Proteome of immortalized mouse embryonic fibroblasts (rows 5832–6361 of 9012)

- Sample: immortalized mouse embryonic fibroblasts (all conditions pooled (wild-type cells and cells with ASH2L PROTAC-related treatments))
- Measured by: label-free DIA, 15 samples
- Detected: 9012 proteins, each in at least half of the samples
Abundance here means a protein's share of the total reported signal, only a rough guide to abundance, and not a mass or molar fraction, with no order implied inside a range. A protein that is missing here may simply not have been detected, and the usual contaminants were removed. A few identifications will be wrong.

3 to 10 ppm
- Aar2 [Q9D2V5]
- Abcc4 [E9Q236]
- Ablim1 [Q8K4G5]
- Accs [A2AIG8]
- Actr8 [Q8R2S9]
- Adamts1 [P97857]
- Adamts5 [Q9R001]
- Adat1 [Q9JHI2]
- Adck5 [Q80V03]
- Adcy7 [P51829]
- Adi1 [Q99JT9]
- Ahdc1 [Q6PAL7]
- Aifm2 [Q8BUE4]
- Akap8l [Q9R0L7]
- Alg13 [Q9D8C3]
- Alg14 [Q9D081]
- Alkbh8 [Q80Y20]
- Ambra1 [A2AH22]
- Angel2 [Q8K1C0]
- Ankrd13d [Q6PD24]
- Ankrd49 [Q8VE42]
- Ano1 [Q8BHY3]
- Ap4m1 [Q9JKC7]
- Aplp2 [Q06335]
- Appbp2 [Q9DAX9]
- Appl2 [Q8K3G9]
- Aptx [Q7TQC5]
- Arhgap12 [Q8C0D4]
- Arhgap28 [Q8BN58]
- Arhgef10l [A2AWP8]
- Arl4c [P61208]
- Arl6ip4 [Q9JM93]
- Armcx2 [Q6A058]
- Atrn [Q9WU60]
- Atxn1l [P0C7T6]
- B3galnt2 [Q8BG28]
- B3gat3 [P58158]
- B4galnt1 [Q09200]
- Bacc1 [Q9DCT6]
- Bckdhb [Q6P3A8]
- Bckdk [O55028]
- Bcl7a [Q9CXE2]
- Bcl9 [Q9D219]
- Bcs1l [Q9CZP5]
- Bicc1 [Q99MQ1]
- Bltp2 [Q5SYL3]
- Bmp2k [Q91Z96]
- Bok [O35425]
- Borcs5 [Q9D920]
- Borcs7 [Q9CRC6]
- Brd7 [O88665]
- Camkk2 [Q8C078]
- Cars2 [Q8BYM8]
- Caskin2 [Q8VHK1]
- Casp12 [O08736]
- Casp9 [Q8C3Q9]
- Castor1 [Q9CWQ8]
- Ccdc32 [Q8BS39]
- Ccdc90b [Q8C3X2]
- Ccdc9b [A3KGF9]
- Ccm2 [Q8K2Y9]
- Ccne1 [Q61457]
- Ccny [Q8BGU5]
- Ccpg1 [Q640L3]
- Cd38 [P56528]
- Cdh3 [P10287]
- Cdk10 [Q3UMM4]
- Cdk8 [Q8R3L8]
- Cdpf1 [Q8R3A2]
- Cenpa [O35216]
- Cenpc [P49452]
- Cep120 [Q7TSG1]
- Cep131 [Q62036]
- Cep41 [Q99NF3]
- Chaf1b [Q9D0N7]
- Chchd7 [Q8K2Q5]
- Chpt1 [Q8C025]
- Chsy3 [Q5DTK1]
- Chuk [Q60680]
- Churc1 [Q6DG52]
- Clk3 [O35492]
- Cluap1 [Q8R3P7]
- Cmc1 [Q9CPZ8]
- Cntf [P51642]
- Coil [Q5SU73]
- Col7a1 [Q63870]
- Coq8b [Q566J8]
- Cox15 [Q8BJ03]
- Cox19 [Q8K0C8]
- Cox7b [P56393]
- Cpne8 [Q9DC53]
- Crim1 [Q9JLL0]
- Cuedc2 [Q9CXX9]
- Dars2 [Q8BIP0]
- Dcaf1 [Q80TR8]
- Dcun1d3 [Q8K0V2]
- Ddx28 [Q9CWT6]
- Ddx31 [Q6NZQ2]
- Ddx55 [Q6ZPL9]
- Dennd4a [E9Q8V6]
- Dera [Q91YP3]
- Derl2 [Q8BNI4]
- Desi2 [Q9D291]
- Dhdds [Q99KU1]
- Dhrs13 [Q5SS80]
- Dhx33 [Q80VY9]
- Diaph3 [Q9Z207]
- Dipk1b [Q99ML4]
- Dnaaf2 [Q8BPI1]
- Dnaaf9 [Q7TT23]
- Dock4 [P59764]
- Dock9 [Q8BIK4]
- Dpy19l3 [Q71B07]
- Drosha [Q5HZJ0]
- DSCC1 [Q14AI0]
- Dstyk [Q6XUX1]
- Dus4l [Q32M08]
- Dusp19 [Q8K4T5]
- Ebag9 [Q9D0V7]
- Elovl7 [Q9D2Y9]
- Emsy [Q8BMB0]
- Engase [Q8BX80]
- Enkd1 [Q7TSV9]
- Epha3 [P29319]
- Eral1 [Q9CZU4]
- Ercc3 [P49135]
- Ercc5 [P35689]
- Ercc6 [F8VPZ5]
- Eri1 [Q7TMF2]
- Ess2 [O70279]
- Extl3 [Q9WVL6]
- F8a1 [Q00558]
- Fam118b [Q8C569]
- Fam133b [Q9CVI2]
- Fam151b [D3YUE4]
- Fam171a1 [A2ATK9]
- Fam185a [Q7TPD2]
- Fam234a [Q8C0Z1]
- Fas [P25446]
- Fbxl4 [Q8BH70]
- Fbxo10 [Q7TQF2]
- Fbxo38 [Q8BMI0]
- Fbxw11 [Q5SRY7]
- Fcgrt [Q61559]
- Fem1aa [Q9Z2G1]
- Fer [P70451]
- Fgfr1op2 [Q9CRA9]
- Fhdc1 [Q3ULZ2]
- Flcn [Q8QZS3]
- Fpgs [P48760]
- Fra10ac1 [Q8BP78]
- Fsaf1 [Q8CIL4]
- Fv1 [P70213]
- Galt [Q03249]
- Gask1b [Q3UPI1]
- Gbp2 [Q9Z0E6]
- Gemin7 [Q9CWY4]
- Gemin8 [Q8BHE1]
- Glb1l [Q8VC60]
- Gmeb1 [Q9JL60]
- Gng11 [P61953]
- Gorab [Q8BRM2]
- Gpat4 [Q8K2C8]
- Gpatch4 [Q3TFK5]
- Gpc6 [Q9R087]
- Gpr107 [Q8BUV8]
- Gpr108 [Q91WD0]
- Gpr39 [Q5U431]
- Gps2 [Q921N8]
- Gtf2h2 [Q9JIB4]
- Gtf2h5 [Q8K2X8]
- Hax1 [O35387]
- Hdhd3 [Q9CYW4]
- Hebp2 [Q9WU63]
- Helz2 [E9QAM5]
- Herpud1 [Q9JJK5]
- Hint3 [Q9CPS6]
- Hip1r [Q9JKY5]
- Hmgcr [Q01237]
- Homer1 [Q9Z2Y3]
- Hs6st1 [Q9QYK5]
- Hsf1 [P38532]
- Ica1 [P97411]
- Ift140 [E9PY46]
- Ift43 [Q9DA69]
- Ift80 [Q8K057]
- Igf2 [P09535]
- Ilrun [Q3TT38]
- Ino80 [Q6ZPV2]
- Ino80c [Q8BHA0]
- Ino80e [D3Z3H0]
- Ints15 [Q8BGA7]
- Ints2 [Q80UK8]
- Iqcb1 [Q8BP00]
- Iqce [Q6PCQ0]
- Iqsec1 [Q8R0S2]
- Irs2 [P81122]
- Isca1 [Q9D924]
- Itga6 [Q61739]
- Josd2 [Q9CR30]
- Kansl1 [Q80TG1]
- Katna1 [Q9WV86]
- Katnb1 [Q8BG40]
- Kbtbd2 [G3X9X1]
- Kctd12b [Q8C7J6]
- Kdm2a [P59997]
- Kdm4a [Q8BW72]
- Kdm4b [Q91VY5]
- Kdm5a [Q3UXZ9]
- Kdm6a [O70546]
- Kiaa0319l [Q8K135]
- Kif11 [Q6P9P6]
- Kif7 [B7ZNG0]
- Kifc5b [E9PUA5]
- Kin [Q8K339]
- Klhdc3 [Q8VEM9]
- Klhl26 [Q8BGY4]
- Klhl30 [Q8C3F7]
- Klra4 [Q60651]
- Kptn [Q8VCX6]
- Large1 [Q9Z1M7]
- Lats1 [Q8BYR2]
- Ldlrap1 [Q8C142]
- Leng8 [Q8CBY3]
- Leprotl1 [Q9CQ74]
- Lgals3bp [Q07797]
- Lhpp [Q9D7I5]
- Lias [Q99M04]
- Lins1 [Q3U1D0]
- Lipt1 [Q8VCM4]
- Lmbrd1 [Q8K0B2]
- Loxl4 [Q924C6]
- Lpcat4 [Q6NVG1]
- Lpgat1 [Q91YX5]
- Lpin1 [Q91ZP3]
- Lrsam1 [Q80ZI6]
- Lysmd2 [Q9D7V2]
- Lyst [P97412]
- Macrod1 [Q922B1]
- Maml2 [F6U238]
- Map3k3 [Q61084]
- Mapk8 [Q91Y86]
- Marchf6 [Q6ZQ89]
- Mars2 [Q499X9]
- Med10 [Q9CXU0]
- Med18 [Q9CZ82]
- Med20 [Q9R0X0]
- Mef2a [Q60929]
- Mest [Q07646]
- Mettl3 [Q8C3P7]
- Mettl9 [Q9EPL4]
- Mfsd1 [Q9DC37]
- Mib2 [Q8R516]
- Mid1ip1 [Q9CQ20]
- Mief1 [Q8BGV8]
- Mipep [A6H611]
- Mkln1 [O89050]
- Mlh1 [Q9JK91]
- Mlxip [Q2VPU4]
- Mlycd [Q99J39]
- Mospd1 [Q8VEL0]
- Mpp7 [Q8BVD5]
- Mrm3 [Q5ND52]
- Mrpl35 [Q9CQL6]
- Msantd2 [Q6NZR2]
- Mtif3 [Q9CZD5]
- Mtmr10 [Q7TPM9]
- Mtmr12 [Q80TA6]
- Mtmr3 [Q8K296]
- Mtrf1l [Q8BJU9]
- Mtrr [Q8C1A3]
- Mtus1 [Q5HZI1]
- Myl6b [Q8CI43]
- Myo6 [Q64331]
- Nanp [Q9CPT3]
- Nat9 [Q3UG98]
- Ncapg2 [Q6DFV1]
- Ncaph2 [Q8BSP2]
- Ndc80 [Q9D0F1]
- Ndufaf5 [A2APY7]
- Nek6 [Q9ES70]
- Nf2 [P46662]
- Nfrkb [Q6PIJ4]
- Nfya [P23708]
- Ngrn [Q99KS2]
- Nhlrc3 [Q8CCH2]
- Nkap [Q9D0F4]
- Nme4 [Q9WV84]
- Noct [O35710]
- Nom1 [Q3UFM5]
- Npat [Q8BMA5]
- Nphp1 [Q9QY53]
- Nprl2 [Q9WUE4]
- Nrbf2 [Q8VCQ3]
- Nrbp2 [Q91V36]
- Nsd1 [O88491]
- Nsd3 [Q6P2L6]
- Nsmce3 [Q9CPR8]
- Nsmce4a [G3XA30]
- Nsun6 [Q7TS68]
- Nudt16 [Q6P3D0]
- Nudt16l1 [Q8VHN8]
- Nudt8 [Q9CR24]
- Obi1 [Q8K2Y0]
- Ogfod3 [Q9D136]
- Paat [Q9D2Q3]
- Pals2 [Q9JLB0]
- Pan2 [Q8BGF7]
- Pank3 [Q8R2W9]
- Pard3 [Q99NH2]
- Pard6g [Q9JK84]
- Parp4 [E9PYK3]
- Pbld2 [Q9CXN7]
- Pcdh19 [Q80TF3]
- Pde8a [O88502]
- Pdrg1 [P59048]
- Pex13 [Q9D0K1]
- Pex26 [Q8BGI5]
- Pex39 [Q9D727]
- Pfkfb2 [P70265]
- Pfkfb4 [Q6DTY7]
- Pgam2 [O70250]
- Pgk2 [P09041]
- Phc2 [Q9QWH1]
- Phf8 [Q80TJ7]
- Phka1 [P18826]
- Phlpp1 [Q8CHE4]
- Phyhd1 [Q9DB26]
- Pigb [Q9JJQ0]
- Pigx [Q99LV7]
- Pik3r1 [P26450]
- Pinx1 [Q9CZX5]
- Pip4k2a [O70172]
- Pithd1 [Q8BWR2]
- Plau [P06869]
- Plcb1 [Q9Z1B3]
- Plcl1 [Q3USB7]
- Plekhf2 [Q91WB4]
- Plekhg5 [Q66T02]
- Plpp2 [Q9DAX2]
- Pola2 [P33611]
- Pold2 [O35654]
- Pold3 [Q9EQ28]
- Polr1h [Q791N7]
- Polr3e [Q9CZT4]
- Pop5 [Q9DB28]
- Ppif [Q99KR7]
- Ppp1r3d [A2AJW4]
- Prcc [Q9EQC8]
- Prim1 [P20664]
- Prim2 [P33610]
- Prmt9 [Q3U3W5]
- Prr12 [E9PYL2]
- Prrx2 [Q06348]
- Ptpmt1 [Q66GT5]
- Ptprd [Q64487]
- Ptpre [P49446]
- Ptprf [A2A8L5]
- Pts [Q9R1Z7]
- Pus7l [Q8CE46]
- Uncharacterized protein KIAA1143 homolog (Q8K039)
- UPF0690 protein C1orf52 homolog (Q9CWU4)
- Qrsl1 [Q9CZN8]
- R3hcc1 [Q8BSI6]
- R3hcc1l [Q8BJM3]
- R3hdm4 [Q4VBF2]
- Rab11a [P62492]
- Rab43 [Q8CG50]
- Rabl3 [Q9D4V7]
- Rad17 [Q6NXW6]
- Rad18 [Q9QXK2]
- Rap1gap2 [Q5SVL6]
- Rassf1 [Q99MK9]
- Rbfa [Q6P3B9]
- Rbm45 [Q8BHN5]
- Rcbtb1 [Q6NXM2]
- Reep3 [Q99KK1]
- Rfc1 [P35601]
- Rft1 [Q8C3B8]
- Rgp1 [Q8BHT7]
- Rgs12 [Q8CGE9]
- Rhbdf2 [Q80WQ6]
- Ric1 [Q69ZJ7]
- Rilpl2 [Q99LE1]
- Rit1 [P70426]
- Rmc1 [Q8VC42]
- Rmdn2 [Q8BSE0]
- Rmnd5a [Q80YQ8]
- Rnf123 [Q5XPI3]
- Rnf13 [O54965]
- Rnf146 [Q9CZW6]
- Rnf149 [Q3U2C5]
- Rnf26 [Q8BUH7]
- Robo1 [O89026]
- Rp2 [Q9EPK2]
- Rpia [P47968]
- Rpusd3 [Q14AI6]
- Rpusd4 [Q9CWX4]
- Rtel1 [Q0VGM9]
- Rtkn [Q8C6B2]
- Rufy3 [Q9D394]
- Sanbr [Q68FF0]
- Sap130 [Q8BIH0]
- Sardh [Q99LB7]
- Sbf2 [E9PXF8]
- Scap [Q6GQT6]
- Sdc1 [P18828]
- Sdc4 [O35988]
- Sec61a2 [Q9JLR1]
- Secisbp2l [Q6A098]
- Selenoi [Q80TA1]
- Sema3d [Q8BH34]
- Senp8 [Q9D2Z4]
- Serinc3 [Q9QZI9]
- Setd2 [E9Q5F9]
- Sh3bp5l [Q99LH9]
- Sh3rf1 [Q69ZI1]
- Shq1 [Q7TMX5]
- Siae [P70665]
- Sipa1l1 [Q8C0T5]
- Sirt4 [Q8R216]
- Slbp [P97440]
- Slc12a9 [Q99MR3]
- Slc27a3 [O88561]
- Slc30a6 [Q8BJM5]
- Slc30a9 [Q5IRJ6]
- Slc35b3 [Q922Q5]
- Slc35b4 [Q8CIA5]
- Slc39a3 [Q99K24]
- Slc4a10 [Q5DTL9]
- Slfn9 [B1ARD6]
- Smg5 [Q6ZPY2]
- Smg8 [Q8VE18]
- Smg9 [Q9DB90]
- Smim20 [D3Z7Q2]
- Snx11 [Q91WL6]
- Snx13 [Q6PHS6]
- Snx14 [Q8BHY8]
- Sos2 [Q02384]
- Sp3 [O70494]
- Sphk1 [Q8CI15]
- Srebf2 [Q3U1N2]
- Srf [Q9JM73]
- Stard3nl [Q9DCI3]
- Stard4 [Q99JV5]
- Stk10 [O55098]
- Sts [P50427]
- Stxbp4 [Q9WV89]
- Stxbp6 [Q8R3T5]
- Syne3 [Q4FZC9]
- Synpo2 [Q91YE8]
- Tada3 [Q8R0L9]
- Taf10 [Q8K0H5]
- Taf12 [Q8VE65]
- Taf4 [E9QAP7]
- Taf5 [Q8C092]
- Tank [P70347]
- Tarbp1 [E9Q368]
- Tbl1xr1 [Q8BHJ5]
- Tent4a [Q6PB75]
- Tent4b [Q68ED3]
- Tfb2m [Q3TL26]
- Tfdp1 [Q08639]
- Tgfbrap1 [Q3UR70]
- Tgif1 [P70284]
- Tia1 [P52912]
- Tmem129 [Q8K304]
- Tmem147 [Q9CQG6]
- Tmem164 [Q6PHN7]
- Tmem176b [Q9R1Q6]
- Tmem62 [Q8BXJ9]
- Tmsb10 [Q6ZWY8]
- Tmsb4x [P20065]
- Tmtc4 [Q8BG19]
- Tnfaip8 [Q921Z5]
- Tnip1 [Q9WUU8]
- Tnrc18 [Q80WC3]
- Tomm7 [Q9D173]
- Tpgs1 [Q99MS8]
- Traf5 [P70191]
- Traf7 [Q922B6]
- Trim26 [Q99PN3]
- Trmt11 [Q9CWH5]
- Tspan4 [Q9DCK3]
- Ttl [P38585]
- Tubgcp6 [G5E8P0]
- Twsg1 [Q9EP52]
- Ubac1 [Q8VDI7]
- Ube2j2 [Q6P073]
- Ube3b [Q9ES34]
- Ubtd1 [Q91WB7]
- Ubtd2 [Q6PGH0]
- Ugt1a6 [Q64435]
- Ulk1 [O70405]
- Uqcc2 [Q9CQY6]
- Usp12 [Q9D9M2]
- Usp22 [Q5DU02]
- Usp31 [E9Q6Y8]
- Usp36 [B1AQJ2]
- Vangl1 [Q80Z96]
- Vti1a [O89116]
- Wdr24 [Q8CFJ9]
- Wdr37 [Q8CBE3]
- Wdr59 [Q8C0M0]
- Wdr89 [Q9D0R9]
- Wdtc1 [Q80ZK9]
- Wrap53 [Q8VC51]
- Wwox [Q91WL8]
- Xiap [Q60989]
- Xrcc4 [Q924T3]
- Yipf6 [Q8BR70]
- Zbtb20 [Q8K0L9]
- Zbtb38 [Q3LR78]
- Zcchc24 [B2RVL6]
- Zeb2 [Q9R0G7]
- Zfp292 [Q9Z2U2]
- Zfyve1 [Q810J8]
- Zfyve21 [Q8VCM3]
- Zfyve27 [Q3TXX3]
- Zhx1 [P70121]
- Zhx3 [Q8C0Q2]
- Zmat3 [O54836]
- Zmym2 [Q9CU65]
- Zmynd8 [Q3U1M7]
- Znf280d [Q68FE8]
- Znf428 [Q8C1M2]
- Znf512b [Q6PHP4]
- Znrf2 [Q71FD5]
- Zyg11b [Q3UFS0]
- Zzz3 [Q6KAQ7]